## Canis lupus DYNLL2, Dynein light chain [E2RFR5]

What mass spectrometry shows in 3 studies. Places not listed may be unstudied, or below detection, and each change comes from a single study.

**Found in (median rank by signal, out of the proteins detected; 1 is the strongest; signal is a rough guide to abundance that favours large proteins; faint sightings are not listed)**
• endothelial colony-forming cells	rank 1100 of 7200 (1 study)
• cerebrospinal fluid	rank 660 of 1000 (1 study)

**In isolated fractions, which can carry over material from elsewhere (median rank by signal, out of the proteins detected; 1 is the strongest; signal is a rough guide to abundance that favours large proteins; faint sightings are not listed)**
• cerebrospinal fluid, extracellular vesicles	rank 300 of 1300 (1 study)
• proximal colon, mucus	rank 480 of 3200 (1 study)
• cecum, mucus	rank 730 of 2700 (1 study)
• duodenum, mucus	rank 980 of 3300 (1 study)

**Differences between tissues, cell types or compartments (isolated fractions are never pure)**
• pooled cerebrospinal fluid from dogs; SEC fraction 3 (EV-enriched) vs intact CSF: 14x higher (n=3)
• pooled cerebrospinal fluid from dogs; SEC fraction 3 vs SEC fraction 4: 13x higher (n=3)
• pooled cerebrospinal fluid from dogs; SEC fraction 3 vs SEC fraction 5: 7.2x higher (n=3)